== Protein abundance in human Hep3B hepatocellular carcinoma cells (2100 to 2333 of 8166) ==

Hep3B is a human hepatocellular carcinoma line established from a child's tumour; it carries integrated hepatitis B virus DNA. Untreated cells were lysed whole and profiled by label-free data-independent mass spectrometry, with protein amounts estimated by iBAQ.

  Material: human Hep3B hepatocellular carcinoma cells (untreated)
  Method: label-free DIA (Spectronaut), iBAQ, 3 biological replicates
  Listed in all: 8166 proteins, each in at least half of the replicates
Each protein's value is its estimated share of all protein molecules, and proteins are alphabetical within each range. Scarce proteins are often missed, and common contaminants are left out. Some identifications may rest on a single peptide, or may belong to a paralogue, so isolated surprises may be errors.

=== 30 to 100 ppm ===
gene	description
ABAT	4-aminobutyrate aminotransferase, mitochondrial
ABHD10	Palmitoyl-protein thioesterase ABHD10, mitochondrial
ACACA	Acetyl-CoA carboxylase 1
ACADS	Short-chain specific acyl-CoA dehydrogenase, mitochondrial
ACTA1	Actin, alpha skeletal muscle
ADD3	Gamma-adducin
ADPRS	ADP-ribosylhydrolase ARH3
AFG2A	ATPase family gene 2 protein homolog A
AGT	Angiotensinogen
AIDA	Axin interactor, dorsalization-associated protein
AKT1S1	Proline-rich AKT1 substrate 1
ALAD	Delta-aminolevulinic acid dehydratase
ALDOB	Fructose-bisphosphate aldolase B
AP1S1	AP-1 complex subunit sigma-1A
ARHGEF16	Rho guanine nucleotide exchange factor 16
BRD3	Bromodomain-containing protein 3
CAP2	Adenylyl cyclase-associated protein 2
CASP7	Caspase-7
CASP8	Caspase-8
CD59	CD59 glycoprotein
CDC42EP4	Cdc42 effector protein 4
CEMIP2	Cell surface hyaluronidase CEMIP2
CHKA	Choline kinase alpha
CHMP1B	Charged multivesicular body protein 1b
CHMP4C	Charged multivesicular body protein 4c
CIAPIN1	Anamorsin
CNOT9	CCR4-NOT transcription complex subunit 9
COPS5	COP9 signalosome complex subunit 5
CTBP2	C-terminal-binding protein 2
CYFIP1	Cytoplasmic FMR1-interacting protein 1
DDX18	ATP-dependent RNA helicase DDX18
DERL1	Derlin-1
DPP9	Dipeptidyl peptidase 9
DYNLRB1	Dynein light chain roadblock-type 1
EFCAB13	EF-hand calcium-binding domain-containing protein 13
ENO3	Beta-enolase
EPN1	Epsin-1
EPS15L1	Epidermal growth factor receptor substrate 15-like 1
ERLIN1	Erlin-1
EXOSC10	Exosome complex component 10
EXOSC3	Exosome complex component RRP40
FERMT2	Fermitin family homolog 2
FLOT2	Flotillin-2
GATAD2A	Transcriptional repressor p66-alpha
GCLC	Glutamate--cysteine ligase catalytic subunit
GDI1	Rab GDP dissociation inhibitor alpha
GOLGA7	Golgin subfamily A member 7
GOSR1	Golgi SNAP receptor complex member 1
GRK2	Beta-adrenergic receptor kinase 1
GSK3B	Glycogen synthase kinase-3 beta
GSTM2	Glutathione S-transferase Mu 2
GYG1	Glycogenin-1
HACD2	Very-long-chain (3R)-3-hydroxyacyl-CoA dehydratase 2
HDAC2	Histone deacetylase 2
HLA-A	HLA class I histocompatibility antigen, A alpha chain
HMBS	Porphobilinogen deaminase
HMOX2	Heme oxygenase 2
HS2ST1	Heparan sulfate 2-O-sulfotransferase 1
IDH3B	Isocitrate dehydrogenase [NAD] subunit beta, mitochondrial
INF2	Inverted formin-2
ISY1	Pre-mRNA-splicing factor ISY1 homolog
ITGAV	Integrin alpha-V
IVD	Isovaleryl-CoA dehydrogenase, mitochondrial
IWS1	Protein IWS1 homolog
KATNA1	Katanin p60 ATPase-containing subunit A1
KLC2	Kinesin light chain 2
L3HYPDH	Trans-3-hydroxy-L-proline dehydratase
LAMTOR2	Ragulator complex protein LAMTOR2
LYPLAL1	Lysophospholipase-like protein 1
MAGED2	Melanoma-associated antigen D2
MAPK3	Mitogen-activated protein kinase 3
MRPL14	Large ribosomal subunit protein uL14m
MRPL19	Large ribosomal subunit protein bL19m
MRPL39	Large ribosomal subunit protein mL39
MRPL46	Large ribosomal subunit protein mL46
MRPL53	Large ribosomal subunit protein mL53
MSI1	RNA-binding protein Musashi homolog 1
MTX2	Metaxin-2
MYO6	Unconventional myosin-VI
NAE1	NEDD8-activating enzyme E1 regulatory subunit
NDRG1	Protein NDRG1
NDRG3	Protein NDRG3
NDUFA12	NADH dehydrogenase [ubiquinone] 1 alpha subcomplex subunit 12
NDUFA2	NADH dehydrogenase [ubiquinone] 1 alpha subcomplex subunit 2
NDUFAF2	NADH dehydrogenase [ubiquinone] 1 alpha subcomplex assembly factor 2
NDUFB1	NADH dehydrogenase [ubiquinone] 1 beta subcomplex subunit 1
NDUFB5	NADH dehydrogenase [ubiquinone] 1 beta subcomplex subunit 5, mitochondrial
NDUFC2	NADH dehydrogenase [ubiquinone] 1 subunit C2
NDUFS7	NADH dehydrogenase [ubiquinone] iron-sulfur protein 7, mitochondrial
NECAP2	Adaptin ear-binding coat-associated protein 2
NECTIN2	Nectin-2
NENF	Neudesin
NHERF2	Na(+)/H(+) exchange regulatory cofactor NHE-RF2
NIP7	60S ribosome subunit biogenesis protein NIP7 homolog
NOB1	RNA-binding protein NOB1
NSA2	Ribosome biogenesis protein NSA2 homolog
NT5DC1	5'-nucleotidase domain-containing protein 1
NUDCD1	NudC domain-containing protein 1
NUP107	Nuclear pore complex protein Nup107
NUP214	Nuclear pore complex protein Nup214
NUP58	Nucleoporin p58/p45
PAK4	Serine/threonine-protein kinase PAK 4
PAM16	Mitochondrial import inner membrane translocase subunit TIM16
PEG10	Retrotransposon-derived protein PEG10
PLAA	Phospholipase A-2-activating protein
PLRG1	Pleiotropic regulator 1
PLS1	Plastin-1
PNKP	Bifunctional polynucleotide phosphatase/kinase
POLR1D	DNA-directed RNA polymerases I and III subunit RPAC2
POLR2G	DNA-directed RNA polymerase II subunit RPB7
PRKCD	Protein kinase C delta type
PRPSAP2	Phosphoribosyl pyrophosphate synthase-associated protein 2
PTBP3	Polypyrimidine tract-binding protein 3
PURA	Transcriptional activator protein Pur-alpha
PUS7	Pseudouridylate synthase 7 homolog
RAB3D	Ras-related protein Rab-3D
RAB3GAP1	Rab3 GTPase-activating protein catalytic subunit
RAB43	Ras-related protein Rab-43
RAB8A	Ras-related protein Rab-8A
RABL3	Rab-like protein 3
RAD21	Double-strand-break repair protein rad21 homolog
RAD23A	UV excision repair protein RAD23 homolog A
RAP2B	Ras-related protein Rap-2b
RBBP9	Serine hydrolase RBBP9
RBM22	Pre-mRNA-splicing factor RBM22
REXO2	Oligoribonuclease, mitochondrial
RHOB	Rho-related GTP-binding protein RhoB
RNF181	E3 ubiquitin-protein ligase RNF181
RPL7L1	Ribosomal protein uL30-like
RPS19BP1	Active regulator of SIRT1
RRAS	Ras-related protein R-Ras
RRP15	RRP15-like protein
RSL24D1	Probable ribosome biogenesis protein RLP24
RTF1	RNA polymerase-associated protein RTF1 homolog
SAP30BP	SAP30-binding protein
SCO2	Protein SCO2 homolog, mitochondrial
SDCBP	Syntenin-1
SMARCA1	SWI/SNF-related matrix-associated actin-dependent regulator of chromatin subfamily A member 1
SMARCB1	SWI/SNF-related matrix-associated actin-dependent regulator of chromatin subfamily B member 1
SPTLC1	Serine palmitoyltransferase 1
SURF1	Surfeit locus protein 1
TIGAR	Fructose-2,6-bisphosphatase TIGAR
TMBIM6	Bax inhibitor 1
TMED1	Transmembrane emp24 domain-containing protein 1
TMEM123	Porimin
TOP2B	DNA topoisomerase 2-beta
TRIP13	Pachytene checkpoint protein 2 homolog
TRNT1	CCA tRNA nucleotidyltransferase 1, mitochondrial
TTC38	Tetratricopeptide repeat protein 38
UAP1L1	UDP-N-acetylhexosamine pyrophosphorylase-like protein 1
UBE2Z	Ubiquitin-conjugating enzyme E2 Z
UBXN4	UBX domain-containing protein 4
USP9X	Ubiquitin carboxyl-terminal hydrolase 9X
UTP14A	U3 small nucleolar RNA-associated protein 14 homolog A
VPS28	Vacuolar protein sorting-associated protein 28 homolog
WNK1	Serine/threonine-protein kinase WNK1
XPO5	Exportin-5
ZC3HAV1L	Zinc finger CCCH-type antiviral protein 1-like
ZMPSTE24	CAAX prenyl protease 1 homolog
ZNF692	Zinc finger protein 692

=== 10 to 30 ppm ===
gene_name	name
ABCF3	ATP-binding cassette sub-family F member 3
ABRAXAS2	BRISC complex subunit Abraxas 2
ALKBH5	RNA demethylase ALKBH5
ARL3	ADP-ribosylation factor-like protein 3
ARL6IP1	ADP-ribosylation factor-like protein 6-interacting protein 1
ASAH1	Acid ceramidase
AUP1	Lipid droplet-regulating VLDL assembly factor AUP1
CBR4	3-oxoacyl-[acyl-carrier-protein] reductase
CD47	Leukocyte surface antigen CD47
CLU	Clusterin
CMTR1	Cap-specific mRNA (nucleoside-2'-O-)-methyltransferase 1
CPSF3	Cleavage and polyadenylation specificity factor subunit 3
CRIPT	Cysteine-rich PDZ-binding protein
CTSB	Cathepsin B
CUL1	Cullin-1
DCUN1D1	DCN1-like protein 1
DHX8	ATP-dependent RNA helicase DHX8
DIAPH1	Protein diaphanous homolog 1
DNAJC2	DnaJ homolog subfamily C member 2
DUSP23	Dual specificity protein phosphatase 23
EEA1	Early endosome antigen 1
EIF2B5	Translation initiation factor eIF2B subunit epsilon
ETHE1	Persulfide dioxygenase ETHE1, mitochondrial
EXOSC5	Exosome complex component RRP46
GABARAPL2	Gamma-aminobutyric acid receptor-associated protein-like 2
GNAI2	Guanine nucleotide-binding protein G(i) subunit alpha-2
GPKOW	G-patch domain and KOW motifs-containing protein
GSN	Gelsolin
IMP3	U3 small nucleolar ribonucleoprotein protein IMP3
KPNA1	Importin subunit alpha-5
LACTB	Serine beta-lactamase-like protein LACTB, mitochondrial
LACTB2	Endoribonuclease LACTB2
LEO1	RNA polymerase-associated protein LEO1
LSM14A	Protein LSM14 homolog A
LYRM4	LYR motif-containing protein 4
MAP1LC3A	Microtubule-associated protein 1 light chain 3 alpha
MAPK13	Mitogen-activated protein kinase 13
MMUT	Methylmalonyl-CoA mutase, mitochondrial
MRPS25	Small ribosomal subunit protein mS25
NCAPD2	Condensin complex subunit 1
NELFB	Negative elongation factor B
NME7	Nucleoside diphosphate kinase homolog 7
NRM	Nurim
NUBP1	Cytosolic Fe-S cluster assembly factor NUBP1
NUDT1	Oxidized purine nucleoside triphosphate hydrolase
NUP88	Nuclear pore complex protein Nup88
OXSR1	Serine/threonine-protein kinase OSR1
PALMD	Palmdelphin
PCCA	Propionyl-CoA carboxylase alpha chain, mitochondrial
PDCL3	Phosducin-like protein 3
PICALM	Phosphatidylinositol-binding clathrin assembly protein
PPCS	Phosphopantothenate--cysteine ligase
PPP3CA	Protein phosphatase 3 catalytic subunit alpha
PTPN1	Tyrosine-protein phosphatase non-receptor type 1
QTRT1	Queuine tRNA-ribosyltransferase catalytic subunit 1
RAB4A	Ras-related protein Rab-4A
RABL6	Rab-like protein 6
RP2	Protein XRP2
RPS27A	Ubiquitin-ribosomal protein eS31 fusion protein
RRAS2	Ras-related protein R-Ras2
RRP1B	Ribosomal RNA processing protein 1 homolog B
SH3GLB1	Endophilin-B1
SHTN1	Shootin-1
SMAD2	Mothers against decapentaplegic homolog 2
TFB2M	Dimethyladenosine transferase 2, mitochondrial
TJP1	Tight junction protein 1
TM9SF3	Transmembrane 9 superfamily member 3
TMEM205	Transmembrane protein 205
TMEM41B	Transmembrane protein 41B
UBAP2	Ubiquitin-associated protein 2
UBE2R2	Ubiquitin-conjugating enzyme E2 R2
UQCRH	Cytochrome b-c1 complex subunit 6, mitochondrial
XRCC1	DNA repair protein XRCC1
ZFPL1	Zinc finger protein-like 1